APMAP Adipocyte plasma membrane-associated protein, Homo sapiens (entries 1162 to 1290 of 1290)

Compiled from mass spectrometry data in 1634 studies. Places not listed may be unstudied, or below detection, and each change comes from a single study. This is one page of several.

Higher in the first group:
formalin-fixed paraffin-embedded vs fresh frozen preservation [WHO grade I meningioma tumour tissue from patients]: 1.6× (n=8)
day 21 neural stem cells vs day 0 iPSCs [3D neural stem cell spheroids derived from human SBAD2 iPSCs by neural induction vs human SBAD2 induced pluripotent stem cells]: 2× (n=5)
DOT1L inhibitor plus EZH2 inhibitor vs DMSO [human OCI-Ly18 diffuse large B cell lymphoma cells]: 1.6× (n=4)
doxycycline-induced CDS2 knockout vs DMSO vehicle [human OMM2.5 uveal melanoma cells expressing Cas9 with a doxycycline-inducible CDS2 sgRNA]: 1.4× (n=3)
RMC-7977 (168 h) vs DMSO [human PANC-1 pancreatic cancer cells]: 1.6× (n=3)
500 nM brequinar (7 days) vs DMSO [human PaTu-8902 pancreatic cancer cells]: 1.5× (n=3)
5 uM brequinar (7 days) vs DMSO [human PaTu-8902 pancreatic cancer cells]: 1.5× (n=3)
compound T (48 h) vs DMSO [human PC3 cells]: 1.5× (n=3)
day 8 vs day 0 of neuronal induction, 2D culture [human ReNcell neural stem cells differentiated into neurons]: 1.5× (n=2)
day 18 vs day 0 of neuronal induction, 2D culture [human ReNcell neural stem cells differentiated into neurons]: 1.6× (n=2)
day 8 vs day 0 of neuronal induction, 3D culture [human ReNcell neural stem cells differentiated into neurons]: 1.6× (n=2)
day 18 vs day 0 of neuronal induction, 3D culture [human ReNcell neural stem cells differentiated into neurons]: 2× (n=2)
palbociclib 6 days vs 2 days [human RPE1 cells arrested in G1 with palbociclib]: 1.4× (n=3)
10 µM TBBPA vs DMSO (8 days) [in vitro differentiated human SGBS adipocytes]: 1.6× (n=4)
retinoic acid in 10% FBS for 6 days vs undifferentiated [human SH-SY5Y neuroblastoma cells]: 1.7× (n=3)
retinoic acid then retinoic acid plus TPA in 10% FBS for 6 days vs undifferentiated [human SH-SY5Y neuroblastoma cells]: 2.1× (n=3)
retinoic acid then retinoic acid plus TPA in 3% FBS for 6 days vs undifferentiated [human SH-SY5Y neuroblastoma cells]: 2.1× (n=3)
differentiation for 10 days vs undifferentiated, wild type [human SH-SY5Y neuroblastoma cells]: 1.8× (n=3)
2 days after wounding vs 1 day after wounding [full-thickness skin biopsies from leg wounds of healthy older adults]: 2.3× (n=14)
7 days after wounding vs 1 day after wounding [full-thickness skin biopsies from leg wounds of healthy older adults]: 1.4× (n=14)
periprosthetic joint infection vs non-infectious arthroplasty failure [sonicate fluid from arthroplasty components removed at revision surgery from people]: 1.9× (n=24)
4 days vs 0 min of differentiation [human pluripotent stem cells differentiating into cerebral organoids]: 1.3× (n=4)
8 days vs 0 min of differentiation [human pluripotent stem cells differentiating into cerebral organoids]: 1.5× (n=4)
EZH2 inhibitor vs DMSO [human SU-DHL-6 diffuse large B cell lymphoma cells]: 1.5× (n=4)
FB23-2 (8 µM, 24 h) vs DMSO [patient-derived SU-DIPGXIII diffuse midline glioma cells]: 2.8× (n=3)
MZ1-resistant vs parental [human SUM159 breast cancer cells]: 2.1× (n=4)
oxaliplatin vs untreated, both with OGT knockdown [human SW620 colorectal cancer cells]: 1.9× (n=3)
MVA infection (12 h) vs mock-infected (12 h) [PMA-differentiated human THP-1 macrophages]: 1.6× (n=2)
MVA infection with cytosine arabinoside (12 h) vs mock-infected (12 h) [PMA-differentiated human THP-1 macrophages]: 1.6× (n=2)
PMA-differentiated M0 macrophages vs undifferentiated THP-1 monocytes [PMA-differentiated human THP-1 macrophages vs human THP-1 cells]: 2.1× (n=3)
2% DMSO vs N2B27 medium without DMSO [human naive pluripotent stem cells differentiated in 2D culture toward trophectoderm]: 1.8×
DON vs untreated [human U937 promonocytic cells]: 1.5× (n=3)
DON plus prostratin vs untreated [human U937 promonocytic cells]: 1.6× (n=3)
stage T2-T3 grade 3 vs stage Ta grade 1 tumours [urothelial bladder cancer tissue from patients]: 2.2× (n=6)
reconditioning with whole blood vs decellularized [tissue-engineered human veins]: 1.8× (n=15)
etoposide-resistant WERI-ETOR vs parental WERI-RB1 [human WERI-RB1 retinoblastoma cells]: 1.5× (n=5)

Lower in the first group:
22Rv1 prostate cancer cells vs benign RWPE-1 cells, both in MEM [human 22Rv1 prostate cancer cells vs human RWPE-1 benign prostate epithelial cells]: 3.3× (n=3)
thalidomide-degrader-resistant vs parental [human A1847 ovarian cancer cells]: 1.5× (n=4)
EBV infection (2 days) vs uninfected [primary B cells isolated from human peripheral blood and cultured]: 1.6× (n=3)
EBV infection (4 days) vs uninfected [primary B cells isolated from human peripheral blood and cultured]: 2.5× (n=3)
EBV infection (7 days) vs uninfected [primary B cells isolated from human peripheral blood and cultured]: 2.4× (n=3)
EBV infection (14 days) vs uninfected [primary B cells isolated from human peripheral blood and cultured]: 1.9× (n=3)
EBV infection (28 days) vs uninfected [primary B cells isolated from human peripheral blood and cultured]: 1.6× (n=3)
biliary atresia vs healthy controls [blood plasma of infants]: 2.1× (n=9)
12 months of age vs 3 months of age [serum from infants in a mother-infant cohort]: 2.8× (n=22)
filaggrin shRNA knockdown vs scrambled shRNA control [human HaCaT keratinocyte cells transduced with lentiviral shRNA]: 1.6× (n=4)
IQGAP1 knockout vs parental [human HFE145 gastric epithelial cells]: 1.6× (n=4)
hepatocellular carcinoma tumor vs adjacent non-tumor tissue [liver tissue from patients with hepatocellular carcinoma]: 1.5× (n=124)
transformed M1B26 cells vs MCF10A cells [FACS-sorted green-labelled human M1B26 cells (transformed MCF10A derivative) vs FACS-sorted red-labelled human MCF10A breast epithelial cells]: 2× (n=5)
palbociclib (7 days) vs DMSO [serum-free culture medium of human MDA-MB-231 breast cancer cells]: 1.4× (n=3)
CPYPP (10 µM, 24 h) vs untreated [human MDA-MB-435 cells]: 1.5× (n=2)
pomalidomide (24 h) vs DMSO [human MM.1S multiple myeloma cells]: 1.4× (n=2)
day 10 vs day 1 of differentiation, with IGF1 [primary human myotubes differentiated in culture from skeletal muscle myoblasts in serum-free medium]: 1.8× (n=4)
STAU1 knockdown vs control [human RD embryonal rhabdomyosarcoma cells]: 1.7× (n=3)
48 h after enzymatic dissociation vs undissociated monolayer [human induced pluripotent stem cell-derived retinal pigment epithelium monolayers]: 1.3× (n=3)
SW620 vs SW480 cells [human SW620 colorectal adenocarcinoma cells vs human SW480 colorectal adenocarcinoma cells]: 1.3× (n=3)

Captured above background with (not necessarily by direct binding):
HA-SARS-CoV-2 ORF3 pull-down vs control pull-down [anti-HA pull-downs from human A549 cells expressing HA-tagged viral proteins]: 6.2× (n=4)
calnexin-HA pull-down vs untagged-cell pull-down, mock-infected [anti-HA pull-downs of ER-enriched post-mitochondrial fractions from human A549 cells]: 5.6× (n=6)
OxPAPC liposome pull-down vs PAPC liposome pull-down, SDS eluate [streptavidin-bead pull-downs from pooled human blood plasma]: 2× (n=3)
RP11-433J24.5 microprotein pull-down vs FLAG control [anti-FLAG pull-downs from human cells expressing FLAG-tagged constructs]: quantified only in RP11-433J24.5 bait (n=3)
GFP-ERCC1 pull-down vs GFP alone, after UV [anti-GFP pull-downs from human ERCC1-deficient cells expressing GFP constructs]: 3× (n=4)
GFP-ERCC1 R156W pull-down vs GFP alone, untreated [anti-GFP pull-downs from human ERCC1-deficient cells expressing GFP constructs]: 2.8× (n=4)
GFP-ERCC1 R156W pull-down vs GFP alone, after UV [anti-GFP pull-downs from human ERCC1-deficient cells expressing GFP constructs]: 3.8× (n=4)
TurboID-KCNK3 pull-down vs YFP or empty-vector control [streptavidin pull-downs of biotinylated proteins from human cells expressing TurboID constructs]: quantified only in TurboID-KCNK3 (n=4)
APEX-KCNK3 pull-down vs YFP or empty-vector control [streptavidin pull-downs of biotinylated proteins from human cells expressing APEX constructs]: quantified only in APEX-KCNK3 (n=3)
TXNDC15-GFP pull-down vs control IP [GFP pull-downs from human cultured epithelial cells]: quantified only in TXNDC15-GFP IP (n=2)
x-alk-IAA probe with UV vs DMSO vehicle [neutravidin pull-downs of clicked probe-labeled proteins from human epithelial cancer cells]: quantified only in x-alk-IAA UV (n=4)
x-alk-IAA probe with UV vs without UV [neutravidin pull-downs of clicked probe-labeled proteins from human epithelial cancer cells]: 2.6× (n=4)
V5-MOSPD2 pull-down vs untagged control pull-down [anti-V5 nanobody pull-downs from Toxoplasma gondii ME49-infected human foreskin fibroblasts]: quantified only in V5-MOSPD2 bait (n=2)
HA lysosome IP vs FLAG control IP, both DMSO-treated [lysosome immunoprecipitates (LysoIP, HA-tagged) from patient-derived glioblastoma stem-like cells vs FLAG-tag control immunoprecipitates from patient-derived glioblastoma stem-like cells]: 2.6× (n=4)
miniTurbo-NEDD4-1 proximity labeling vs miniTurbo alone [streptavidin pull-downs of biotinylated proteins from human T-REx Flp-In HEK293 cells expressing Flag-miniTurbo]: 6.7× (n=2)
GFP-METTL9 pull-down vs GFP alone [GFP-Trap pull-downs from human HEK-293 T-REx Flp-In cells]: 6.3× (n=3)
SLC6A8 wild-type pull-down vs GFP alone [Strep-Tactin pull-downs from human HEK293 Jump-In cells expressing Strep-HA tagged bait]: 18× (n=2)
Strep-tagged ubiquitin pull-down vs empty beads [Strep-Tactin pull-downs from human HEK293T whole cell extract]: quantified only in Ub wild type (n=3)
GPER1-APEX2 proximity labelling vs APEX2-NES control [streptavidin pull-downs of biotinylated proteins from human HEK293T cells transiently expressing APEX2 fusion proteins]: 84× (n=3)
GPER1-APEX2 with estradiol vs APEX2-NES control [streptavidin pull-downs of biotinylated proteins from human HEK293T cells transiently expressing APEX2 fusion proteins]: 93× (n=3)
Af1521 beads vs empty beads, with wild-type PARP14 expressed [Af1521 macrodomain pull-downs from human HEK293T cells expressing YFP-PARP14 vs empty control-bead pull-downs from human HEK293T cells expressing YFP-PARP14]: quantified only in WT Af1521 (n=5, technical repeats)
PLD3-FLAG pull-down vs untagged PLD3 control [anti-FLAG pull-downs from human HEK293T cells co-expressing PLD3 and FICD]: 14× (n=3)
FICD-FLAG pull-down vs untagged FICD control [anti-FLAG pull-downs from human HEK293T cells co-expressing FICD and PLD3]: 2.4× (n=3)
probe 5b (2 µM, 1 h) vs DMSO [probe-labelled proteins enriched by NeutrAvidin pull-down from human Jurkat cells]: 4.3× (n=3)
3D spheroids (tumor-initiating cell enriched) vs 2D culture [human L3.6pl pancreatic cancer cells]: 1.5× (n=2)
3D spheroids (tumor-initiating cell enriched) vs 2D culture [human L3.6sl pancreatic cancer cells]: 1.4× (n=2)
LOX-BioID pull-down vs control pull-down [streptavidin pull-downs from human MDA-MB-468 cells]: 2.8× (n=3)
TLR7 probe vs IgG control [streptavidin pull-downs of cell-surface proximity-labelled human MEL562 melanoma cells]: 5.5× (n=3)
1 µM XO44 probe vs no probe (DMSO only) [XO44 probe pull-downs from human MV4-11 cells]: 3.2× (n=2)
Ac4GalNAz-labelled pull-down vs vehicle (DMSO) pull-down [streptavidin pull-downs of newly synthesized extracellular matrix proteins from human NCI-H358 lung carcinoma cells grown in decellularized rat lung scaffolds]: 3.2× (n=3)
Ac4GalNAz-labelled pull-down vs vehicle (DMSO) pull-down [streptavidin pull-downs of newly synthesized extracellular matrix proteins from human NCI-H358 lung carcinoma cell tumoroids]: quantified only in tumoroid Ac4GalNAz (n=4)
673A-Ald probe pull-down vs DMSO no-probe control [streptavidin pull-downs from human cells with doxycycline-induced NRAS Q61R expression after 14 days of senescence induction]: 3.2× (n=4)
probe 2 vs Navtemadlin alone without probe [streptavidin-enriched proteins from human SJSA-1 cells photo-crosslinked with clickable probes]: quantified only in Probe 2 (n=4)
OB-b3 probe vs parent compound OB-b alone [streptavidin-type (NeutrAvidin) enrichment of probe-labelled proteins from human SJSA-1 cells]: quantified only in probe (n=4)
probe PP-2 vs parent compound without probe [biotin-neutravidin enrichments of photo-crosslinked, clicked proteins from human SJSA-1 osteosarcoma cells]: quantified only in probe (n=4)
basolateral biotinylated pull-down vs non-biotinylated background [NeutrAvidin pull-downs from polarized human T84 cell monolayers on transwell inserts]: 3.2× (n=4)

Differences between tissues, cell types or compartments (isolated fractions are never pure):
adipocyte-fraction EVs vs stromal vascular fraction EVs [Homo sapiens extracellular vesicles]: 24× higher (n=11)
primary adipocytes vs stromal vascular fraction [Homo sapiens]: 1.7× higher (n=7)
density fraction 4 (endo-lysosomal-enriched EVs) vs fraction 1 (plasma membrane-enriched EVs) [extracellular vesicles isolated by density gradient from postmortem brain tissue of individuals with Alzheimer's disease]: 2.6× higher (n=8)
density fraction 7 (mitochondria-enriched EVs) vs fraction 4 (endo-lysosomal-enriched EVs) [extracellular vesicles isolated by density gradient from postmortem brain tissue of individuals with Alzheimer's disease]: 2.1× higher (n=8)
density fraction 8 vs fraction 1 [extracellular vesicles isolated by density gradient from postmortem brain tissue of individuals with Alzheimer's disease]: 5.1× higher (n=5)
immune-enriched vs tumor-enriched cellular neighborhood [archival FFPE triple-negative breast cancer tissue, laser-microdissected cellular neighborhoods]: 1.9× higher (n=4)
membrane/organelle fraction vs cytosol, resting cells [Homo sapiens CD4+ T cells]: 4.3× higher (n=3)
CD8+ T cells vs B cells [Homo sapiens]: 4.4× higher (n=4)
isolated cerebral vessels vs bulk cortical tissue [cortical brain tissue of healthy adult humans]: 1.8× higher (n=4)
nucleus vs cytoplasm in mock-infected cells [Homo sapiens cultured cells]: 15× lower (n=4)
fibroblasts vs embryonic stem cells [Homo sapiens]: 2.3× higher (n=3)
fibroblasts vs iPSCs [Homo sapiens]: 2.1× higher (n=3)
foreskin fibroblasts vs H9 embryonic stem cells [Homo sapiens]: 1.4× higher (n=3)
foreskin fibroblasts vs HS980 embryonic stem cells [Homo sapiens]: 1.4× higher (n=3)
nuclear vs cytoplasmic fraction, mock-infected [Homo sapiens foreskin fibroblasts]: 6.6× lower (n=3)
HBMEC/ciB vs hCMEC/D3 plasma membrane [Homo sapiens plasma membrane]: 1.6× lower (n=3)
immortalized HCMEC/D3 cells vs primary HBMVEC [Homo sapiens]: 1.5× lower (n=3)
nuclear fraction vs cytoplasmic fraction [Homo sapiens HEK293F cells]: quantified only in cytoplasm input (n=4)
microsomes vs cell lysate [human HEK293T cells expressing cleavable epitope-tagged REEP5]: 2.7× higher (n=3)
microsomes vs cell lysate [human HEK293T cells expressing cleavable epitope-tagged SEC61b]: 2× higher (n=3)
hepatic stellate cells vs hepatocytes [Homo sapiens]: 4.2× lower (n=3)
HepG2 cells vs PH5CH hepatocytes [Homo sapiens]: 2.1× higher (n=3)
HT-29 cells vs iPSCs [Homo sapiens]: 1.4× higher (n=3)
Huh-7 Lunet hepatoma cells vs HEK293 cells [Homo sapiens]: 2.8× higher (n=4)
HUVECs vs iPSCs [Homo sapiens]: 2× higher (n=3)
30,000 g pellet vs 10,000 g pellet [extracellular vesicles from conditioned medium of human Jurkat cells]: 1.9× lower (n=3)
KURAMOCHI vs OVSAHO cells [Homo sapiens]: 2.1× lower (n=6)
liver sinusoidal endothelial cells vs hepatocytes [Homo sapiens]: 7.2× lower (n=3)
low-density vs normal-density neutrophils, both from G-CSF-treated donors [Homo sapiens]: 2.1× lower (n=6)
MCF-7 vs HEK293 cells [Homo sapiens]: 3.5× higher (n=3)
MoVes vs small EVs [extracellular vesicles from human MDA-MB-231 breast cancer cells]: 33× higher (n=3)
PC3 vs 22RV1 cells, both vehicle controls in full medium [Homo sapiens]: 7.2× higher (n=2)
extruded nanovesicles vs whole cell lysate [Homo sapiens trophectoderm stem cells]: 2.4× higher (n=5)

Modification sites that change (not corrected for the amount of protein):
K141 acetylation (Q9HDC9): MS-275 (3 µM, 24 h) vs untreated [human HAP1 cells]: 1.7× higher (n=3)
S2 phosphorylation (Q9HDC9): vvDD-IL2 vaccinia virus infection vs mock [human PANC-1 pancreatic carcinoma cells]: 1.5× higher (n=4)
T19 phosphorylation (Q9HDC9): 10% serum (10 min) vs untreated [human cardiac myocytes (HCM) in culture]: 1.7× higher (n=4)
T19 phosphorylation (Q9HDC9): long-term estrogen-deprived (LTED) vs parental, both serum-starved and unstimulated [human MCF7 breast cancer cells]: 5.2× higher (n=3)